Saccharomyces cerevisiae NADPH-dependent alpha-keto amide reductase (YDL124W) [Q07551]

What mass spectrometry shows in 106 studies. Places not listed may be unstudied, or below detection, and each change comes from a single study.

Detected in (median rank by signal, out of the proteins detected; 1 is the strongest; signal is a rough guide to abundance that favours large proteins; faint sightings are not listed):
colonies | #210 of 2500 (1 study)
cultured cells | #280 of 2800 (94 studies, middle half 170 to 450)
yeast bread (Triticum aestivum with Saccharomyces cerevisiae) | #280 of 1400 (1 study)
meiotic cells | #770 of 2600 (1 study)

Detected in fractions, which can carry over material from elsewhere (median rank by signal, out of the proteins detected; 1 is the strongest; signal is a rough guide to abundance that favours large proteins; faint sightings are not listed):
cultured cells, soluble fraction | #240 of 2200 (4 studies, 160 to 380)
cultured cells, monosome fraction F1 | #200 of 1000 (1 study)
cultured cells, polysome fraction F2 (disomes) | #230 of 920 (1 study)
cultured cells, polysome fraction F3 | #230 of 840 (1 study)
cultured cells, cytosol | #520 of 2600 (1 study)
cultured cells, insoluble fraction | #690 of 2800 (1 study)
cultured cells, nucleus | #990 of 3300 (1 study)

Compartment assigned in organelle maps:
cytosol | yeast cells

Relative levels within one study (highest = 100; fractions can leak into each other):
fractions of cultured cells: whole 100, crude membranes 11, carbonate-washed membranes 10, ER membranes, Rtn1 immunoisolation 5
fractions of cultured cells: 30 kDa filter retentate 100, 50 kDa filter retentate 71, 100 kDa filter retentate 17
fractions of cultured cells: cytosol 100, 3,000 g pellet 27, 1,000 g pellet 23, 12,000 g pellet 21, down to 78,000 g pellet 9

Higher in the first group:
wild-type Saccharomyces cerevisiae cells grown in SCD medium; tunicamycin (4 h) vs untreated: 11× (n=4)
wild-type Saccharomyces cerevisiae cells grown in SCD medium; tunicamycin (2 h) vs untreated: 3.8× (n=4)
wild-type Saccharomyces cerevisiae cells grown in SCD medium; rpn4 deletion vs wild type, both untreated: 3.5× (n=4)
wild-type Saccharomyces cerevisiae cells grown in SCD medium; tunicamycin (4 h) vs untreated, in rpn4 deletion cells: 3× (n=4)
soluble fraction of Saccharomyces cerevisiae cultures; 37 °C for 30 min vs 25 °C: 1.5× (n=6)
Saccharomyces cerevisiae cells in culture, treated with bortezomib; heat stress 37 °C for 30 min vs 25 °C, both with bortezomib: 1.9× (n=3)
Saccharomyces cerevisiae cells; 42 °C for 60 min vs 25 °C, wild type: 2.1× (n=3)
Saccharomyces cerevisiae cells; 37 °C for 60 min vs 25 °C, wild type: 2.5× (n=3)
Saccharomyces cerevisiae cells; 42 °C for 60 min vs 25 °C, Hsf1-depleted Msn2/4-deleted cells: 1.7× (n=3)
Saccharomyces cerevisiae cells; 37 °C for 60 min vs 25 °C, Hsf1-depleted Msn2/4-deleted cells: 3.5× (n=3)
Saccharomyces cerevisiae anchor-away strain cells; 42 °C for 30 min vs 25 °C, control strain: 2.9× (n=3)
Saccharomyces cerevisiae BY4741 yeast cells; spe1 deletion vs wild type, both under 6 h nitrogen starvation: 1.5× (n=4)
formaldehyde cross-linked total lysate (low-speed clarified) of Saccharomyces cerevisiae cells expressing Myc-tagged Tpk3; heat stress (39 C) vs unstressed: 1.9× (n=3)
high-speed sedimentation fractions of cross-linked lysate of Saccharomyces cerevisiae cells expressing Myc-tagged Tpk3; heat stress (39 C) vs unstressed, supernatant fraction: 1.6× (n=3)
clarified lysate of Saccharomyces cerevisiae BY4742 cells from log-phase culture; desiccated and rehydrated soluble fraction vs total lysate: 1.7× (n=3)
whole-cell homogenate of Saccharomyces cerevisiae (strain SSY122) cells grown in SCD medium; 8 mM DTT (2 h) vs untreated: 9.1× (n=3)
whole-cell homogenate of Saccharomyces cerevisiae (strain SSY122) cells grown in SCD medium; 2 ug/ml tunicamycin (3 h) vs untreated: 9.5× (n=3)
haploid Saccharomyces cerevisiae cells grown in SCD medium; prior heat shock vs no heat shock, 1 h glucose starvation: 2.5× (n=4)
haploid Saccharomyces cerevisiae cells grown in SCD medium; prior heat shock vs no heat shock, 20 h glucose starvation: 2.2× (n=4)
haploid Saccharomyces cerevisiae cells grown in SCD medium; prior heat shock vs no heat shock, 1 h glucose starvation with antimycin A: 2.1× (n=4)
haploid Saccharomyces cerevisiae cells grown in SCD medium; prior heat shock vs no heat shock, 20 h glucose starvation with antimycin A: 2.2× (n=4)
mitochondria isolated from Saccharomyces cerevisiae YPH499 cells; 37 °C vs 23 °C in wild type: 2.1× (n=4)

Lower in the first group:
Saccharomyces cerevisiae P1 strain colonies grown 4 days on GMA medium; whi2 deletion vs wild type: 1.8× (n=3)
Saccharomyces cerevisiae P1 strain colonies grown 4 days on GMA medium; psr1 psr2 double deletion vs wild type: 2× (n=3)
Saccharomyces cerevisiae bioethanol strain Ethanol Red grown in anaerobic glucose-limited chemostats; 12 °C vs 30 °C: 5.1× (n=3)
ymr1∆ inp53∆ mutant Saccharomyces cerevisiae cells; tryptophan-lacking vs tryptophan-containing medium, both in hydroxyurea: 1.8× (n=3)
Saccharomyces cerevisiae cells; Hsf1 depletion with Msn2/Msn4 deletion vs wild type, at 25 °C: 2.4× (n=3)
Saccharomyces cerevisiae cells; Hsf1 depletion with Msn2/Msn4 deletion vs wild type, at 42 °C for 60 min: 2.7× (n=3)
Saccharomyces cerevisiae anchor-away strain cells; Hsf1 depletion with Msn2/Msn4 deletion vs control strain, at 42 °C for 30 min: 2.7× (n=3)
sucrose gradient fractions of formaldehyde-crosslinked cytoplasmic extracts from Saccharomyces cerevisiae BY4741 cells; 0.45 mM H2O2 (15 min) vs untreated, monosome fraction: 2× (n=4)
whole cells of Saccharomyces cerevisiae strain BY4741; oleate vs glucose as carbon source: 2.7× (n=4)

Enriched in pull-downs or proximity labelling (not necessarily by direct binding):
anti-HA pull-downs from Saccharomyces cerevisiae cell lysates; HA-PUB1 mutant N pull-down vs background control pull-down: 2.4× (n=5)

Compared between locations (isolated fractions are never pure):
Saccharomyces cerevisiae cells expressing Elo3 bait grown in SCD complete medium; Elo3-isolated ER membranes vs whole cell lysate: 8.1× lower (n=3)
Saccharomyces cerevisiae cells expressing Rtn1 bait grown in SCD complete medium; Rtn1-isolated ER membranes vs whole cell lysate: 6.6× lower (n=3)

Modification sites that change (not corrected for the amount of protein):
S260 phosphorylation (Q07551): Saccharomyces cerevisiae BY4741 cells; starvation vs exponential growth: 8× higher (n=2)
S91 phosphorylation (Q07551): Saccharomyces cerevisiae cells grown in SD medium; 8 days of starvation vs exponential growth, both untreated: quantified only in day 8 untreated (n=3)